Schizosaccharomyces pombe SPAP32A8.03c (Uncharacterized RING finger protein P32A8.03c) [Q9C1X4]

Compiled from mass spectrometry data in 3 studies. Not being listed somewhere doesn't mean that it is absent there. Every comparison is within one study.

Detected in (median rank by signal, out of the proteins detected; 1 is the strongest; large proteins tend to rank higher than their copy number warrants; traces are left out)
* cultured cells — no. 2300 of 3600 (1 study)

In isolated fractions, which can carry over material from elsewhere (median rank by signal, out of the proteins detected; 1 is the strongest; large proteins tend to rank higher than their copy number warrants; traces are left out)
* cultured cells, culture medium — no. 590 of 2800 (1 study)

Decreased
* Schizosaccharomyces pombe whole-cell lysates | phosphate-free medium for 8 h vs before starvation | 1.5×
* Schizosaccharomyces pombe whole-cell lysates | phosphate-free medium for 12 h vs before starvation | 1.8×
* Schizosaccharomyces pombe whole-cell lysates | phosphate-free medium for 24 h vs before starvation | 2.5×
* culture medium of Schizosaccharomyces pombe cells grown in defined synthetic medium for 12 h | phosphate starvation for 12 h vs phosphate-replete medium | 2.1× (n=3)